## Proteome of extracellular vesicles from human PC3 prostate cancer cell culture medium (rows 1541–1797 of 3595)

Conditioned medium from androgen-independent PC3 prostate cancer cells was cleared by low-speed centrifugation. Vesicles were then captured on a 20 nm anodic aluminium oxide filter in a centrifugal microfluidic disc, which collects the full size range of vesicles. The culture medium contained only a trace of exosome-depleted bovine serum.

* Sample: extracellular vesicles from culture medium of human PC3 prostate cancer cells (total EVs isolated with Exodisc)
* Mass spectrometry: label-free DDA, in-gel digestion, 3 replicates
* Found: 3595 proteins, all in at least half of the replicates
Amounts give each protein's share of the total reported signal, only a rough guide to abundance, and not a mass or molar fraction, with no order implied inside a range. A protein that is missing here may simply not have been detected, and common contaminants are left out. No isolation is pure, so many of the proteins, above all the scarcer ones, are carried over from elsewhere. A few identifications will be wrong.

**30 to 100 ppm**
* ABCC1 – Multidrug resistance-associated protein 1 — annotated in: cell membrane and basolateral cell membrane
* ACOT13 – Acyl-coenzyme A thioesterase 13 — annotated in: cytoplasm and cytosol
* ACOX1 – Peroxisomal acyl-coenzyme A oxidase 1 — annotated in: peroxisome
* ACSL4 – Long-chain-fatty-acid--CoA ligase 4 — annotated in: mitochondrion and peroxisome
* ACTA2 – Actin, aortic smooth muscle — annotated in: cytoplasm and cytoskeleton
* ACTL6A – Actin-like protein 6A — annotated in: nucleus
* ADISSP – Adipose-secreted signaling protein — annotated in: secreted
* ADO – 2-aminoethanethiol dioxygenase
* ADSL – Adenylosuccinate lyase
* AGO1 – Protein argonaute-1 — annotated in: cytoplasm and p-body
* AGO2 – Protein argonaute-2 — annotated in: cytoplasm and p-body
* AIDA – Axin interactor, dorsalization-associated protein
* AIP – AH receptor-interacting protein — annotated in: cytoplasm
* ALDH6A1 – Methylmalonate-semialdehyde/malonate-semialdehyde dehydrogenase [acylating], mitochondrial — annotated in: mitochondrion
* ALYREF – THO complex subunit 4 — annotated in: nucleus and cytoplasm
* AMFR – E3 ubiquitin-protein ligase AMFR — annotated in: endoplasmic reticulum
* ANKRD28 – Serine/threonine-protein phosphatase 6 regulatory ankyrin repeat subunit A — annotated in: nucleus and nucleoplasm
* ANP32B – Acidic leucine-rich nuclear phosphoprotein 32 family member B — annotated in: nucleus and cytoplasm
* ANP32E – Acidic leucine-rich nuclear phosphoprotein 32 family member E — annotated in: cytoplasm and nucleus
* ANTXR2 – Anthrax toxin receptor 2 — annotated in: cell membrane and endoplasmic reticulum
* AOC1 – Diamine oxidase [copper-containing] — annotated in: secreted and extracellular space
* AP1M2 – AP-1 complex subunit mu-2 — annotated in: Golgi and cytoplasmic vesicle
* ARFGEF3 – Brefeldin A-inhibited guanine nucleotide-exchange protein 3 — annotated in: cytoplasm and cytoplasmic vesicle
* ARHGEF2 – Rho guanine nucleotide exchange factor 2 — annotated in: cytoplasm and cytoskeleton
* ARPC3 – Actin-related protein 2/3 complex subunit 3 — annotated in: cytoplasm and cytoskeleton
* ATP5PO – ATP synthase peripheral stalk subunit OSCP, mitochondrial — annotated in: mitochondrion
* ATP6AP2 – Renin receptor — annotated in: endoplasmic reticulum and lysosome
* ATP6V0A2 – V-type proton ATPase 116 kDa subunit a 2 — annotated in: cell membrane and endosome membrane
* ATXN10 – Ataxin-10 — annotated in: cytoplasm and perinuclear region
* ATXN2L – Ataxin-2-like protein — annotated in: membrane and cytoplasm
* AVL9 – Late secretory pathway protein AVL9 homolog — annotated in: recycling endosome and membrane
* BAG5 – BAG family molecular chaperone regulator 5
* BCHE – Cholinesterase — annotated in: secreted
* BOP1 – Ribosome biogenesis protein BOP1 — annotated in: nucleus and nucleolus
* BRI3BP – BRI3-binding protein — annotated in: mitochondrion
* BZW2 – eIF5-mimic protein 1 — annotated in: cytoplasm
* CBX1 – Chromobox protein homolog 1 — annotated in: nucleus
* CBX3 – Chromobox protein homolog 3 — annotated in: nucleus
* CHUK – Inhibitor of nuclear factor kappa-B kinase subunit alpha — annotated in: cytoplasm and nucleus
* CIAPIN1 – Anamorsin — annotated in: cytoplasm and nucleus
* CLIP1 – CAP-Gly domain-containing linker protein 1 — annotated in: cytoplasm and cytoskeleton
* CLPTM1L – Lipid scramblase CLPTM1L — annotated in: endoplasmic reticulum
* COG3 – Conserved oligomeric Golgi complex subunit 3 — annotated in: Golgi
* COMT – Catechol O-methyltransferase — annotated in: cytoplasm and cell membrane
* COPS6 – COP9 signalosome complex subunit 6 — annotated in: nucleus and cytoplasm
* COQ8A – Atypical kinase COQ8A, mitochondrial — annotated in: mitochondrion
* CORO7 – Coronin-7 — annotated in: Golgi and cytoplasmic vesicle
* COX15 – Heme A synthase COX15 — annotated in: mitochondrion
* CPD – Carboxypeptidase D — annotated in: cell membrane
* CPT2 – Carnitine O-palmitoyltransferase 2, mitochondrial — annotated in: mitochondrion
* CRYL1 – Lambda-crystallin homolog — annotated in: cytoplasm
* CRYZ – Quinone oxidoreductase — annotated in: cytoplasm
* CSNK1D – Casein kinase I isoform delta — annotated in: cytoplasm and nucleus
* CTSB – Cathepsin B — annotated in: lysosome and melanosome
* CYB5A – Cytochrome b5 — annotated in: endoplasmic reticulum and microsome membrane
* CYP2S1 – Cytochrome P450 2S1 — annotated in: endoplasmic reticulum and microsome membrane
* DCPS – m7GpppX diphosphatase — annotated in: cytoplasm and nucleus
* DDAH1 – N(G),N(G)-dimethylarginine dimethylaminohydrolase 1
* DDX19A – ATP-dependent RNA helicase DDX19A — annotated in: cytoplasm and nucleus
* DDX23 – Probable ATP-dependent RNA helicase DDX23 — annotated in: nucleus and chromosome
* DERL1 – Derlin-1 — annotated in: endoplasmic reticulum
* DHFR – Dihydrofolate reductase — annotated in: mitochondrion and cytoplasm
* DHPS – Deoxyhypusine synthase
* DLGAP5 – Disks large-associated protein 5 — annotated in: nucleus and cytoplasm
* DNAJA1 – DnaJ homolog subfamily A member 1 — annotated in: membrane and cytoplasm
* DNAJA2 – DnaJ homolog subfamily A member 2 — annotated in: membrane
* DNAJB11 – DnaJ homolog subfamily B member 11 — annotated in: endoplasmic reticulum
* DNAJC13 – DnaJ homolog subfamily C member 13 — annotated in: early endosome and early endosome membrane
* DNMBP – Dynamin-binding protein — annotated in: cytoplasm and Golgi
* DOCK7 – Dedicator of cytokinesis protein 7 — annotated in: cell projection and axon
* DPP7 – Dipeptidyl peptidase 2 — annotated in: lysosome and cytoplasmic vesicle
* DRG1 – Developmentally-regulated GTP-binding protein 1 — annotated in: nucleus and cytoplasm
* DSC2 – Desmocollin-2 — annotated in: cell membrane and cell junction
* DTD1 – D-aminoacyl-tRNA deacylase 1 — annotated in: nucleus and cytoplasm
* ECI1 – Enoyl-CoA delta isomerase 1, mitochondrial — annotated in: mitochondrion
* EIF2AK2 – Interferon-induced, double-stranded RNA-activated protein kinase — annotated in: cytoplasm and nucleus
* ENTPD6 – Ectonucleoside triphosphate diphosphohydrolase 6 — annotated in: Golgi and secreted
* EPB41L2 – Band 4.1-like protein 2 — annotated in: cytoplasm and cytoskeleton
* ERC1 – ELKS/Rab6-interacting/CAST family member 1 — annotated in: cytoplasm and cytoskeleton
* ETHE1 – Persulfide dioxygenase ETHE1, mitochondrial — annotated in: cytoplasm and nucleus
* F10 – Coagulation factor X — annotated in: secreted
* FABP4 – Fatty acid-binding protein, adipocyte — annotated in: cytoplasm and nucleus
* FAM50A – Protein FAM50A — annotated in: nucleus
* FAM91A1 – Protein FAM91A1 — annotated in: Golgi and cytoplasmic vesicle
* FHAD1 – Forkhead-associated domain-containing protein 1 — annotated in: cell projection and cilium
* FKBP3 – Peptidyl-prolyl cis-trans isomerase FKBP3 — annotated in: nucleus
* FKBP5 – Peptidyl-prolyl cis-trans isomerase FKBP5 — annotated in: cytoplasm and nucleus
* FLOT2 – Flotillin-2 — annotated in: cell membrane and membrane
* FUBP1 – Far upstream element-binding protein 1 — annotated in: nucleus
* FUBP3 – Far upstream element-binding protein 3 — annotated in: nucleus
* GMPPB – Mannose-1-phosphate guanylyltransferase catalytic subunit beta — annotated in: cytoplasm
* GOLGA3 – Golgin subfamily A member 3 — annotated in: cytoplasm and Golgi
* GPC1 – Glypican-1 — annotated in: cell membrane and endosome
* GPS1 – COP9 signalosome complex subunit 1 — annotated in: cytoplasm and nucleus
* GPX8 – Probable glutathione peroxidase 8 — annotated in: membrane
* GSTA1 – Glutathione S-transferase A1 — annotated in: cytoplasm
* GTF2E2 – Transcription initiation factor IIE subunit beta — annotated in: nucleus
* GUSB – Beta-glucuronidase — annotated in: lysosome
* GYS1 – Glycogen [starch] synthase, muscle
* H1-4 – Histone H1.4 — annotated in: nucleus and chromosome
* H1-5 – Histone H1.5 — annotated in: nucleus and chromosome
* HLA-C – HLA class I histocompatibility antigen, C alpha chain — annotated in: cell membrane and endoplasmic reticulum
* HMBS – Porphobilinogen deaminase — annotated in: cytoplasm and cytosol
* HTRA1 – Serine protease HTRA1 — annotated in: cell membrane and secreted
* IDUA – Alpha-L-iduronidase — annotated in: lysosome
* IMP4 – U3 small nucleolar ribonucleoprotein protein IMP4 — annotated in: nucleus and nucleolus
* ISG15 – Ubiquitin-like protein ISG15 — annotated in: cytoplasm and secreted
* KHDRBS1 – KH domain-containing, RNA-binding, signal transduction-associated protein 1 — annotated in: nucleus and cytoplasm
* KHDRBS3 – KH domain-containing, RNA-binding, signal transduction-associated protein 3 — annotated in: nucleus
* KIFBP – KIF-binding protein — annotated in: cytoplasm and cytoskeleton
* KPNA1 – Importin subunit alpha-5 — annotated in: cytoplasm and nucleus
* KPNA4 – Importin subunit alpha-3 — annotated in: cytoplasm and nucleus
* LAMA3 – Laminin subunit alpha-3 — annotated in: secreted and extracellular space
* LAMB3 – Laminin subunit beta-3 — annotated in: secreted and extracellular space
* LANCL1 – Glutathione S-transferase LANCL1 — annotated in: cytoplasm and cell membrane
* LENG9 – Leukocyte receptor cluster member 9
* LIG1 – DNA ligase 1 — annotated in: nucleus
* LPCAT1 – Lysophosphatidylcholine acyltransferase 1 — annotated in: endoplasmic reticulum and Golgi
* LRRC15 – Leucine-rich repeat-containing protein 15 — annotated in: cell membrane
* LRRC8A – Volume-regulated anion channel subunit LRRC8A — annotated in: cell membrane and lysosome
* LRRC8E – Volume-regulated anion channel subunit LRRC8E — annotated in: cell membrane and endoplasmic reticulum
* LSM14B – Protein LSM14 homolog B — annotated in: cytoplasm and cytoplasmic ribonucleoprotein granule
* LYPLA1 – Acyl-protein thioesterase 1 — annotated in: cytoplasm and cell membrane
* MAL2 – Protein MAL2 — annotated in: cell membrane and apical cell membrane
* MAP1S – Microtubule-associated protein 1S — annotated in: nucleus and cytoplasm
* MCM4 – DNA replication licensing factor MCM4 — annotated in: nucleus and chromosome
* MOB1B – MOB kinase activator 1B — annotated in: cytoplasm and nucleus
* MPZL1 – Myelin protein zero-like protein 1 — annotated in: membrane
* MRPL14 – Large ribosomal subunit protein uL14m — annotated in: mitochondrion
* MRPL15 – Large ribosomal subunit protein uL15m — annotated in: mitochondrion
* MRPL19 – Large ribosomal subunit protein bL19m — annotated in: mitochondrion
* MRPS5 – Small ribosomal subunit protein uS5m — annotated in: mitochondrion
* MSMP – Prostate-associated microseminoprotein — annotated in: secreted
* MTREX – Exosome RNA helicase MTR4 — annotated in: nucleus and nucleoplasm
* NASP – Nuclear autoantigenic sperm protein — annotated in: cytoplasm and nucleus
* NCLN – BOS complex subunit NCLN — annotated in: endoplasmic reticulum
* NDUFS2 – NADH dehydrogenase [ubiquinone] iron-sulfur protein 2, mitochondrial — annotated in: mitochondrion
* NEDD4L – E3 ubiquitin-protein ligase NEDD4-like — annotated in: cytoplasm and Golgi
* NELFA – Negative elongation factor A — annotated in: nucleus
* NHERF1 – Na(+)/H(+) exchange regulatory cofactor NHE-RF1 — annotated in: cytoplasm and apical cell membrane
* NIT1 – Deaminated glutathione amidase — annotated in: mitochondrion and cytoplasm
* NNMT – Nicotinamide N-methyltransferase — annotated in: cytoplasm
* NOL11 – Nucleolar protein 11 — annotated in: nucleus and nucleolus
* NT5DC1 – 5'-nucleotidase domain-containing protein 1
* NUP37 – Nucleoporin Nup37 — annotated in: chromosome and centromere
* NUP54 – Nucleoporin p54 — annotated in: nucleus and nuclear pore complex
* NUP85 – Nuclear pore complex protein Nup85 — annotated in: nucleus and nuclear pore complex
* NUP93 – Nuclear pore complex protein Nup93 — annotated in: nucleus and nuclear pore complex
* NXF1 – Nuclear RNA export factor 1 — annotated in: nucleus and nucleoplasm
* OSBPL2 – Oxysterol-binding protein-related protein 2 — annotated in: cytoplasm and cytosol
* OSBPL8 – Oxysterol-binding protein-related protein 8 — annotated in: endoplasmic reticulum and nucleus
* PAK1IP1 – p21-activated protein kinase-interacting protein 1 — annotated in: nucleus and nucleolus
* PCYT2 – Ethanolamine-phosphate cytidylyltransferase
* PDLIM5 – PDZ and LIM domain protein 5 — annotated in: postsynaptic density and presynapse
* PEX14 – Peroxisomal membrane protein PEX14 — annotated in: peroxisome
* PEX5 – Peroxisomal targeting signal 1 receptor — annotated in: cytoplasm and cytosol
* PGRMC1 – Membrane-associated progesterone receptor component 1 — annotated in: microsome membrane and smooth endoplasmic reticulum membrane
* PICALM – Phosphatidylinositol-binding clathrin assembly protein — annotated in: cell membrane and membrane
* PIGT – GPI-anchor transamidase component PIGT — annotated in: endoplasmic reticulum
* PIGU – GPI-anchor transamidase component PIGU — annotated in: endoplasmic reticulum
* PIK3R2 – Phosphatidylinositol 3-kinase regulatory subunit beta
* PLAT – Tissue-type plasminogen activator — annotated in: secreted and extracellular space
* PLAU – Urokinase-type plasminogen activator — annotated in: secreted
* PLCG1 – 1-phosphatidylinositol 4,5-bisphosphate phosphodiesterase gamma-1 — annotated in: cell projection and lamellipodium
* PLXNB2 – Plexin-B2 — annotated in: cell membrane
* PMPCB – Mitochondrial-processing peptidase subunit beta — annotated in: mitochondrion
* POLR2H – DNA-directed RNA polymerases I, II, and III subunit RPABC3 — annotated in: nucleus and nucleolus
* POR – NADPH--cytochrome P450 reductase — annotated in: endoplasmic reticulum
* PPIC – Peptidyl-prolyl cis-trans isomerase C — annotated in: cytoplasm
* PPIL1 – Peptidyl-prolyl cis-trans isomerase-like 1 — annotated in: nucleus
* PPP3CA – Protein phosphatase 3 catalytic subunit alpha — annotated in: cytoplasm and cell membrane
* PPP5C – Serine/threonine-protein phosphatase 5 — annotated in: nucleus and cytoplasm
* PREPL – Prolyl endopeptidase-like — annotated in: cytoplasm and cytosol
* PRKAA1 – 5'-AMP-activated protein kinase catalytic subunit alpha-1 — annotated in: cytoplasm and nucleus
* PRPSAP2 – Phosphoribosyl pyrophosphate synthase-associated protein 2
* PRRC1 – Protein PRRC1 — annotated in: Golgi and cytoplasm
* PSMB8 – Proteasome subunit beta type-8 — annotated in: cytoplasm and nucleus
* PSMD10 – 26S proteasome non-ATPase regulatory subunit 10 — annotated in: cytoplasm and nucleus
* PTCD3 – Small ribosomal subunit protein mS39 — annotated in: mitochondrion
* PUM3 – Pumilio homolog 3 — annotated in: nucleus and nucleolus
* RAB3GAP1 – Rab3 GTPase-activating protein catalytic subunit — annotated in: cytoplasm and endoplasmic reticulum
* RAB5B – Ras-related protein Rab-5B — annotated in: cell membrane and early endosome membrane
* RAB8B – Ras-related protein Rab-8B — annotated in: cell membrane and cytoplasmic vesicle
* RALGAPA1 – Ral GTPase-activating protein subunit alpha-1 — annotated in: cytoplasm and nucleus
* RALY – RNA-binding protein Raly — annotated in: nucleus
* RANBP1 – Ran-specific GTPase-activating protein
* RAVER1 – Ribonucleoprotein PTB-binding 1 — annotated in: nucleus and cytoplasm
* RDH14 – Retinol dehydrogenase 14
* RELA – Transcription factor p65 — annotated in: nucleus and cytoplasm
* RHOT2 – Mitochondrial Rho GTPase 2 — annotated in: mitochondrion
* RIF1 – Telomere-associated protein RIF1 — annotated in: nucleus and chromosome
* RNF14 – E3 ubiquitin-protein ligase RNF14 — annotated in: cytoplasm and nucleus
* RNF20 – E3 ubiquitin-protein ligase BRE1A — annotated in: nucleus
* RPA2 – Replication protein A 32 kDa subunit — annotated in: nucleus and pml body
* RPL21 – Large ribosomal subunit protein eL21 — annotated in: cytoplasm and cytosol
* RPL23A – Large ribosomal subunit protein uL23 — annotated in: cytoplasm and nucleus
* RPS19 – Small ribosomal subunit protein eS19 — annotated in: cytoplasm and nucleus
* SCCPDH – Saccharopine dehydrogenase-like oxidoreductase
* SCFD1 – Sec1 family domain-containing protein 1 — annotated in: cytoplasm and endoplasmic reticulum
* SCO2 – Protein SCO2 homolog, mitochondrial — annotated in: mitochondrion
* SCRIB – Protein scribble homolog — annotated in: cell membrane and cell junction
* SCYL2 – SCY1-like protein 2 — annotated in: cytoplasmic vesicle and clathrin-coated vesicle
* SEC62 – Translocation protein SEC62 — annotated in: endoplasmic reticulum
* SEPHS1 – Selenide, water dikinase 1 — annotated in: cell membrane and nucleus
* SERPINB8 – Serpin B8 — annotated in: cytoplasm
* SERPINE1 – Plasminogen activator inhibitor 1 — annotated in: secreted
* SGPL1 – Sphingosine-1-phosphate lyase 1 — annotated in: endoplasmic reticulum
* SIL1 – Nucleotide exchange factor SIL1 — annotated in: endoplasmic reticulum
* SIN3A – Paired amphipathic helix protein Sin3a — annotated in: nucleus and nucleolus
* SLC12A2 – Solute carrier family 12 member 2 — annotated in: basolateral cell membrane
* SLC25A22 – Mitochondrial glutamate carrier 1 — annotated in: mitochondrion
* SLC33A1 – Acetyl-coenzyme A transporter 1 — annotated in: endoplasmic reticulum
* SLC44A4 – Choline transporter-like protein 4 — annotated in: membrane and apical cell membrane
* SNRNP40 – U5 small nuclear ribonucleoprotein 40 kDa protein — annotated in: nucleus
* SNTB2 – Beta-2-syntrophin — annotated in: membrane and cytoplasmic vesicle
* SNX6 – Sorting nexin-6 — annotated in: early endosome and early endosome membrane
* SPCS2 – Signal peptidase complex subunit 2 — annotated in: endoplasmic reticulum
* SPTLC1 – Serine palmitoyltransferase 1 — annotated in: endoplasmic reticulum
* STEAP2 – Metalloreductase STEAP2 — annotated in: endosome membrane and cell membrane
* STRN – Striatin — annotated in: cytoplasm and membrane
* STT3B – Dolichyl-diphosphooligosaccharide--protein glycosyltransferase subunit STT3B — annotated in: endoplasmic reticulum
* SUMO2 – Small ubiquitin-related modifier 2 — annotated in: nucleus and pml body
* TGFBR3 – Transforming growth factor beta receptor type 3 — annotated in: cell membrane and secreted
* THOP1 – Thimet oligopeptidase — annotated in: cytoplasm
* THRAP3 – Thyroid hormone receptor-associated protein 3 — annotated in: nucleus and nucleoplasm
* TIA1 – Cytotoxic granule associated RNA binding protein TIA1 — annotated in: nucleus and cytoplasm
* TM9SF2 – Transmembrane 9 superfamily member 2 — annotated in: endosome membrane and Golgi
* TM9SF3 – Transmembrane 9 superfamily member 3 — annotated in: membrane
* TMPO – Lamina-associated polypeptide 2, isoform alpha — annotated in: nucleus and chromosome
* TMPRSS2 – Transmembrane protease serine 2 — annotated in: cell membrane and secreted
* TNPO3 – Transportin-3 — annotated in: nucleus and cytoplasm
* TOLLIP – Toll-interacting protein — annotated in: cytoplasm and endosome
* TOX4 – TOX high mobility group box family member 4 — annotated in: nucleus and chromosome
* TSR1 – Pre-rRNA-processing protein TSR1 homolog — annotated in: nucleus and nucleolus
* TUBB3 – Tubulin beta-3 chain — annotated in: cytoplasm and cytoskeleton
* TXNDC17 – Thioredoxin domain-containing protein 17 — annotated in: cytoplasm
* U2AF2 – Splicing factor U2AF 65 kDa subunit — annotated in: nucleus
* UACA – Uveal autoantigen with coiled-coil domains and ankyrin repeats — annotated in: nucleus and cytoplasm
* UBE2G1 – Ubiquitin-conjugating enzyme E2 G1
* UBE2R2 – Ubiquitin-conjugating enzyme E2 R2
* UCHL3 – Ubiquitin carboxyl-terminal hydrolase isozyme L3 — annotated in: cytoplasm
* UCHL5 – Ubiquitin carboxyl-terminal hydrolase isozyme L5 — annotated in: cytoplasm and nucleus
* UROD – Uroporphyrinogen decarboxylase — annotated in: cytoplasm and cytosol
* USP13 – Ubiquitin carboxyl-terminal hydrolase 13 — annotated in: cytoplasm
* VCPIP1 – Deubiquitinating protein VCPIP1 — annotated in: nucleus and cytoplasm
* VPS16 – Vacuolar protein sorting-associated protein 16 homolog — annotated in: late endosome membrane and lysosome
* VPS25 – Vacuolar protein-sorting-associated protein 25 — annotated in: cytoplasm and endosome membrane
* VPS26A – Vacuolar protein sorting-associated protein 26A — annotated in: cytoplasm and endosome membrane
* VPS8 – Vacuolar protein sorting-associated protein 8 homolog — annotated in: early endosome
* WDR11 – WD repeat-containing protein 11 — annotated in: cytoplasm and cytoskeleton
* WDR12 – Ribosome biogenesis protein WDR12 — annotated in: nucleus and nucleolus
* WDR26 – WD repeat-containing protein 26 — annotated in: cytoplasm and nucleus
* WDR44 – WD repeat-containing protein 44 — annotated in: cytoplasm and cytosol
* WDR46 – WD repeat-containing protein 46 — annotated in: nucleus and nucleolus
* WDR77 – Methylosome protein WDR77 — annotated in: nucleus and cytoplasm
* ZYX – Zyxin — annotated in: cytoplasm and cytoskeleton
* ZZEF1 – Zinc finger ZZ-type and EF-hand domain-containing protein 1